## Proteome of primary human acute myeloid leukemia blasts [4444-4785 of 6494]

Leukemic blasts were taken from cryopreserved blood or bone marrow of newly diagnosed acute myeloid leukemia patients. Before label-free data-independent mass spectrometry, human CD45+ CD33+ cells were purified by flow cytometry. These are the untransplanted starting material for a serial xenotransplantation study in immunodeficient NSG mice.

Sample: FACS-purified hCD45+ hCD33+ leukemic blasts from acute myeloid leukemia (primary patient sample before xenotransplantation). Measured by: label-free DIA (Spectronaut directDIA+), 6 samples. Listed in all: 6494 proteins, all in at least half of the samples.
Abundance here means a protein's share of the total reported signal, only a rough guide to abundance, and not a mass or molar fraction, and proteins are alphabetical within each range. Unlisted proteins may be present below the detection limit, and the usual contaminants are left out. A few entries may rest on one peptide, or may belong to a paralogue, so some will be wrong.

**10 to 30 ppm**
gene	name
ABCB1	ATP-dependent translocase ABCB1
ACBD5	Acyl-CoA-binding domain-containing protein 5
ACTMAP	Actin maturation protease
ADGRE1	Adhesion G protein-coupled receptor E1
AFTPH	Aftiphilin
AGTPBP1	Cytosolic carboxypeptidase 1
Aig1	Androgen-induced gene 1 protein
ALG13	UDP-N-acetylglucosamine transferase subunit ALG13
AMPD3	AMP deaminase 3
AMT	Aminomethyltransferase, mitochondrial
ANAPC2	Anaphase-promoting complex subunit 2
Ankrd13d	Ankyrin repeat domain-containing protein 13D
ANKRD22	Ankyrin repeat domain-containing protein 22
ANKRD27	Ankyrin repeat domain-containing protein 27
ANKRD50	Ankyrin repeat domain-containing protein 50
ANTXR2	Anthrax toxin receptor 2
APOBEC3A	DNA dC->dU-editing enzyme APOBEC-3A
ARCN1	Coatomer subunit delta
ARHGAP26	Rho GTPase-activating protein 26
ARHGAP35	Rho GTPase-activating protein 35
ARHGAP5	Rho GTPase-activating protein 5
ARID4B	AT-rich interactive domain-containing protein 4B
ARIH2	E3 ubiquitin-protein ligase ARIH2
ARMCX3	Armadillo repeat-containing X-linked protein 3
ASCC1	Activating signal cointegrator 1 complex subunit 1
ASF1B	Histone chaperone ASF1B
ATAD5	ATPase family AAA domain-containing protein 5
ATOX1	Copper transport protein ATOX1
ATP2C1	Calcium-transporting ATPase type 2C member 1
ATP5PF	ATP synthase peripheral stalk subunit F6, mitochondrial
ATP6V1E1	V-type proton ATPase subunit E 1
ATXN7L3	Ataxin-7-like protein 3
B3GNTL1	Queuosine-tRNA galactosyltransferase
BACH1	Transcription regulator protein BACH1
BAP1	Ubiquitin carboxyl-terminal hydrolase BAP1
BEND3	BEN domain-containing protein 3
BLTP3B	Bridge-like lipid transfer protein family member 3B
BMX	Cytoplasmic tyrosine-protein kinase BMX
BRCA1	Breast cancer type 1 susceptibility protein
Brf1	Transcription factor IIIB 90 kDa subunit
C2orf76	UPF0538 protein C2orf76
CARD19	Caspase recruitment domain-containing protein 19
CARD6	Caspase recruitment domain-containing protein 6
CASP4	Caspase-4
CASP9	Caspase-9
CBFA2T3	Protein CBFA2T3
CCDC137	Coiled-coil domain-containing protein 137
CCDC168	Leucine-rich repeat transmembrane protein CCDC168
CCDC88A	Girdin
CCDC91	Coiled-coil domain-containing protein 91
CCDC97	Coiled-coil domain-containing protein 97
CCNL1	Cyclin-L1
Ccny	Cyclin-Y
CD101	Immunoglobulin superfamily member 2
CD302	CD302 antigen
CDK13	Cyclin-dependent kinase 13
CDYL	Chromodomain Y-like protein
CENPT	Centromere protein T
CEP250	Centrosome-associated protein CEP250
CERT1	Ceramide transfer protein
CFAP20	Cilia- and flagella-associated protein 20
CFDP1	Craniofacial development protein 1
CFH	Complement factor H
CFP	Properdin
CHCHD6	MICOS complex subunit MIC25
CHD8	Chromodomain-helicase-DNA-binding protein 8
CHD9	Chromodomain-helicase-DNA-binding protein 9
CHKB	Choline/ethanolamine kinase
CHMP4A	Charged multivesicular body protein 4a
CHST13	Carbohydrate sulfotransferase 13
CHTF18	Chromosome transmission fidelity protein 18 homolog
Clasrp	CLK4-associating serine/arginine rich protein
CNST	Consortin
COG3	Conserved oligomeric Golgi complex subunit 3
COG6	Conserved oligomeric Golgi complex subunit 6
COMMD9	COMM domain-containing protein 9
COX7A2L	Cytochrome c oxidase subunit 7A2-like, mitochondrial
CRTC1	CREB-regulated transcription coactivator 1
CRYBG3	Very large A-kinase anchor protein
CRYGD	Gamma-crystallin D
Ctnna1	Catenin alpha-1
CTSF	Cathepsin F
CUL9	Cullin-9
CUSTOS	Protein CUSTOS
D2HGDH	D-2-hydroxyglutarate dehydrogenase, mitochondrial
DCLRE1C	Protein artemis
DCTPP1	dCTP pyrophosphatase 1
DCUN1D3	DCN1-like protein 3
DHRSX	Polyprenol dehydrogenase
DHX34	Probable ATP-dependent RNA helicase DHX34
DLG1	Disks large homolog 1
DMAC1	Distal membrane-arm assembly complex protein 1
DNMBP	Dynamin-binding protein
DPAGT1	UDP-N-acetylglucosamine--dolichyl-phosphate N-acetylglucosaminephosphotransferase
DPP10	Inactive dipeptidyl peptidase 10
DSCC1	Sister chromatid cohesion protein DCC1
DTNBP1	Dysbindin
ECE1	Endothelin-converting enzyme 1
ECHDC2	Enoyl-CoA hydratase domain-containing protein 2, mitochondrial
ECHDC3	Enoyl-CoA hydratase domain-containing protein 3, mitochondrial
EHMT1	Histone-lysine N-methyltransferase EHMT1
EIF3H	Eukaryotic translation initiation factor 3 subunit H
EMC2	ER membrane protein complex subunit 2
EMC8	ER membrane protein complex subunit 8
EPB41L2	Band 4.1-like protein 2
EPC1	Enhancer of polycomb homolog 1
ERGIC2	Endoplasmic reticulum-Golgi intermediate compartment protein 2
EXOSC7	Exosome complex component RRP42
FAM210A	Protein FAM210A
Fbxo3	F-box only protein 3
FBXW9	F-box/WD repeat-containing protein 9
FCHSD1	F-BAR and double SH3 domains protein 1
FCSK	L-fucose kinase
FGGY	FGGY carbohydrate kinase domain-containing protein
FIG4	Polyphosphoinositide phosphatase
FLI1	Friend leukemia integration 1 transcription factor
FOXK1	Forkhead box protein K1
FPGT	Fucose-1-phosphate guanylyltransferase
FXN	Frataxin, mitochondrial
GALC	Galactocerebrosidase
GALNT4	Polypeptide N-acetylgalactosaminyltransferase 4
GCSAML	Germinal center-associated signaling and motility-like protein
GFI1	Zinc finger protein Gfi-1
GLMP	Glycosylated lysosomal membrane protein
GLRX	Glutaredoxin-1
GMEB1	Glucocorticoid modulatory element-binding protein 1
GNL3L	Guanine nucleotide-binding protein-like 3-like protein
GNPDA2	Glucosamine-6-phosphate deaminase 2
GOPC	Golgi-associated PDZ and coiled-coil motif-containing protein
GOSR1	Golgi SNAP receptor complex member 1
GPCPD1	Glycerophosphocholine phosphodiesterase GPCPD1
GPN3	GPN-loop GTPase 3
GSTCD	Glutathione S-transferase C-terminal domain-containing protein
GTF2E2	Transcription initiation factor IIE subunit beta
H2AX	Histone H2AX
HLA-DPB1	HLA class II histocompatibility antigen, DP beta 1 chain
HMCES	Abasic site processing protein HMCES
IDH3G	Isocitrate dehydrogenase [NAD] subunit gamma, mitochondrial
IFT122	Intraflagellar transport protein 122 homolog
IKBKG	NF-kappa-B essential modulator
IL10RB	Interleukin-10 receptor subunit beta
IREB2	Iron-responsive element-binding protein 2
IRF9	Interferon regulatory factor 9
ITPRID2	Protein ITPRID2
JAML	Junctional adhesion molecule-like
JPT2	Jupiter microtubule associated homolog 2
KANSL1	KAT8 regulatory NSL complex subunit 1
KANSL2	KAT8 regulatory NSL complex subunit 2
KAT2A	Histone acetyltransferase KAT2A
KIAA0319L	Dyslexia-associated protein KIAA0319-like protein
KIAA2013	Uncharacterized protein KIAA2013
KMT2B	Histone-lysine N-methyltransferase 2B
KRIT1	Krev interaction trapped protein 1
L3HYPDH	Trans-3-hydroxy-L-proline dehydratase
LILRB2	Leukocyte immunoglobulin-like receptor subfamily B member 2
LIN9	Protein lin-9 homolog
LPCAT4	Lysophospholipid acyltransferase LPCAT4
LRRC20	Leucine-rich repeat-containing protein 20
LRRC8C	Volume-regulated anion channel subunit LRRC8C
LSM14A	Protein LSM14 homolog A
LYST	Lysosomal-trafficking regulator
MAN1A1	Mannosyl-oligosaccharide 1,2-alpha-mannosidase IA
MAT2A	S-adenosylmethionine synthase isoform type-2
MAVS	Mitochondrial antiviral-signaling protein
MBIP	MAP3K12-binding inhibitory protein 1
MED12	Mediator of RNA polymerase II transcription subunit 12
MED13	Mediator of RNA polymerase II transcription subunit 13
MED15	Mediator of RNA polymerase II transcription subunit 15
MED19	Mediator of RNA polymerase II transcription subunit 19
MED7	Mediator of RNA polymerase II transcription subunit 7
MEIS1	Homeobox protein Meis1
METTL15	12S rRNA N(4)-cytidine methyltransferase METTL15
MIA2	Melanoma inhibitory activity protein 2
MOV10	Helicase MOV-10
MPEG1	Macrophage-expressed gene 1 protein
MRPL12	Large ribosomal subunit protein bL12m
MTARC1	Mitochondrial amidoxime-reducing component 1
MTHFR	Methylenetetrahydrofolate reductase (NADPH)
MTMR10	Myotubularin-related protein 10
MVK	Mevalonate kinase
NAA50	N-alpha-acetyltransferase 50
NACC1	Nucleus accumbens-associated protein 1
NCOA3	Nuclear receptor coactivator 3
NDUFA6	NADH dehydrogenase [ubiquinone] 1 alpha subcomplex subunit 6
NECTIN2	Nectin-2
Nfu1	NFU1 iron-sulfur cluster scaffold homolog, mitochondrial
NMD3	60S ribosomal export protein NMD3
NOM1	Nucleolar MIF4G domain-containing protein 1
NPRL2	GATOR1 complex protein NPRL2
OGFOD3	2-oxoglutarate and iron-dependent oxygenase domain-containing protein 3
Otud5	OTU domain-containing protein 5
P2RX4	P2X purinoceptor 4
P2RX7	P2X purinoceptor 7
PACC1	Proton-activated chloride channel
PAXIP1	PAX-interacting protein 1
PCNT	Pericentrin
PCYT2	Ethanolamine-phosphate cytidylyltransferase
PDK2	[Pyruvate dehydrogenase (acetyl-transferring)] kinase isozyme 2, mitochondrial
PDSS2	All trans-polyprenyl-diphosphate synthase PDSS2
PEAK3	Protein PEAK3
PFKFB4	6-phosphofructo-2-kinase/fructose-2,6-bisphosphatase 4
PI4K2B	Phosphatidylinositol 4-kinase type 2-beta
PIGN	GPI ethanolamine phosphate transferase 1
PIK3C2A	Phosphatidylinositol 4-phosphate 3-kinase C2 domain-containing subunit alpha
PIK3R2	Phosphatidylinositol 3-kinase regulatory subunit beta
PIKFYVE	1-phosphatidylinositol 3-phosphate 5-kinase
PKN2	Serine/threonine-protein kinase N2
PLEKHA5	Pleckstrin homology domain-containing family A member 5
PLEKHM1	Pleckstrin homology domain-containing family M member 1
PMM2	Phosphomannomutase 2
PNPLA8	Calcium-independent phospholipase A2-gamma
POLR2L	DNA-directed RNA polymerases I, II, and III subunit RPABC5
POLR3D	DNA-directed RNA polymerase III subunit RPC4
PPFIA1	Liprin-alpha-1
PRDM2	PR domain zinc finger protein 2
PRKCI	Protein kinase C iota type
PRMT9	Protein arginine N-methyltransferase 9
PRRC2B	Protein PRRC2B
PRSS21	Testisin
PTPN18	Tyrosine-protein phosphatase non-receptor type 18
PTPN2	Tyrosine-protein phosphatase non-receptor type 2
PTPRJ	Receptor-type tyrosine-protein phosphatase eta
Pum2	Pumilio homolog 2
RAB11FIP5	Rab11 family-interacting protein 5
RAB2B	Ras-related protein Rab-2B
RAB33B	Ras-related protein Rab-33B
RABGAP1L	Rab GTPase-activating protein 1-like
RAD23B	UV excision repair protein RAD23 homolog B
RBM15B	Putative RNA-binding protein 15B
RBM42	RNA-binding protein 42
RCN2	Reticulocalbin-2
RFX7	DNA-binding protein RFX7
RIN1	Ras and Rab interactor 1
RIOK2	Serine/threonine-protein kinase RIO2
Rit1	GTP-binding protein Rit1
RNASEL	2-5A-dependent ribonuclease
RNF114	E3 ubiquitin-protein ligase RNF114
RNF123	E3 ubiquitin-protein ligase RNF123
RNPC3	RNA-binding region-containing protein 3
RPAP2	Putative RNA polymerase II subunit B1 CTD phosphatase RPAP2
RPF1	Ribosome production factor 1
RRAS	Ras-related protein R-Ras
RRM1	Ribonucleoside-diphosphate reductase large subunit
RRP36	Ribosomal RNA processing protein 36 homolog
RTF1	RNA polymerase-associated protein RTF1 homolog
RTN4IP1	NAD(P)H oxidoreductase RTN4IP1, mitochondrial
RWDD2B	RWD domain-containing protein 2B
SACS	Sacsin
SBF1	Myotubularin-related protein 5
SBNO1	Protein strawberry notch homolog 1
SCAF8	SR-related and CTD-associated factor 8
SDE2	Splicing regulator SDE2
Sec14l1	SEC14-like protein 1
SELENBP1	Methanethiol oxidase
SEPSECS	O-phosphoseryl-tRNA(Sec) selenium transferase
SETD1B	Histone-lysine N-methyltransferase SETD1B
SH3BP1	SH3 domain-binding protein 1
SIGMAR1	Sigma non-opioid intracellular receptor 1
SLAIN2	SLAIN motif-containing protein 2
SLC15A4	Solute carrier family 15 member 4
SLC1A4	Neutral amino acid transporter A
SLC30A1	Proton-coupled zinc antiporter SLC30A1
SLC35E1	Solute carrier family 35 member E1
SLC44A1	Choline transporter-like protein 1
SLC9A1	Sodium/hydrogen exchanger 1
SLMAP	Sarcolemmal membrane-associated protein
SLX4	Structure-specific endonuclease subunit SLX4
SMAD4	Mothers against decapentaplegic homolog 4
SMCR8	Guanine nucleotide exchange protein SMCR8
SMPD1	Sphingomyelin phosphodiesterase
SNAP29	Synaptosomal-associated protein 29
SNX4	Sorting nexin-4
SNX8	Sorting nexin-8
SORBS3	Vinexin
SORT1	Sortilin
SPG7	Mitochondrial inner membrane m-AAA protease component paraplegin
SSU72	RNA polymerase II subunit A C-terminal domain phosphatase SSU72
STK39	STE20/SPS1-related proline-alanine-rich protein kinase
STON2	Stonin-2
STRN4	Striatin-4
STX10	Syntaxin-10
STX17	Syntaxin-17
STX2	Syntaxin-2
SUMF1	Formylglycine-generating enzyme
SUMO1	Small ubiquitin-related modifier 1
SYNJ2	Synaptojanin-2
SYTL4	Synaptotagmin-like protein 4
TADA1	Transcriptional adapter 1
TADA3	Transcriptional adapter 3
TAF7	Transcription initiation factor TFIID subunit 7
Taok1	Serine/threonine-protein kinase TAO1
TARS3	Threonine--tRNA ligase 2, cytoplasmic
TATDN2	3'-5' RNA nuclease TATDN2
TBC1D24	TBC1 domain family member 24
TBC1D2B	TBC1 domain family member 2B
TBC1D9B	TBC1 domain family member 9B
TCAF1	TRPM8 channel-associated factor 1
Tdg	G/T mismatch-specific thymine DNA glycosylase
TDRD3	Tudor domain-containing protein 3
TESC	Calcineurin B homologous protein 3
TEX30	Testis-expressed protein 30
THAP12	52 kDa repressor of the inhibitor of the protein kinase
THEM4	Acyl-coenzyme A thioesterase THEM4
TIA1	Cytotoxic granule associated RNA binding protein TIA1
TLE3	Transducin-like enhancer protein 3
TMEM168	Transmembrane protein 168
TMEM181	Transmembrane protein 181
TMEM62	Transmembrane protein 62
TRAF5	TNF receptor-associated factor 5
TRIM24	Transcription intermediary factor 1-alpha
TRMT6	tRNA (adenine(58)-N(1))-methyltransferase non-catalytic subunit TRM6
TTC19	Tetratricopeptide repeat protein 19, mitochondrial
Twsg1	Twisted gastrulation protein homolog 1
TXNIP	Thioredoxin-interacting protein
UBE2E1	Ubiquitin-conjugating enzyme E2 E1
UBE2H	Ubiquitin-conjugating enzyme E2 H
UBE2L6	Ubiquitin/ISG15-conjugating enzyme E2 L6
UQCRH	Cytochrome b-c1 complex subunit 6, mitochondrial
USP25	Ubiquitin carboxyl-terminal hydrolase 25
VARS2	Valine--tRNA ligase, mitochondrial
VPS37A	Vacuolar protein sorting-associated protein 37A
VTA1	Vacuolar protein sorting-associated protein VTA1 homolog
WASH3P/WASH2P	Putative WAS protein family homolog 3
WDR24	GATOR2 complex protein WDR24
WDR47	WD repeat-containing protein 47
WDR73	Integrator complex assembly factor WDR73
WEE1	Wee1-like protein kinase
YPEL5	Protein yippee-like 5
YTHDF1	YTH domain-containing family protein 1
YTHDF2	YTH domain-containing family protein 2
ZBTB21	Zinc finger and BTB domain-containing protein 21
ZC3H15	Zinc finger CCCH domain-containing protein 15
ZCCHC9	Zinc finger CCHC domain-containing protein 9
ZFAND1	AN1-type zinc finger protein 1
Zmiz1	Zinc finger MIZ domain-containing protein 1
ZNF143	Zinc finger protein 143
ZNF280C	Zinc finger protein 280C
ZNF281	Zinc finger protein 281
ZNF384	Zinc finger protein 384
ZNF627	Zinc finger protein 627
Znf706	Zinc finger protein 706
ZSWIM8	Zinc finger SWIM domain-containing protein 8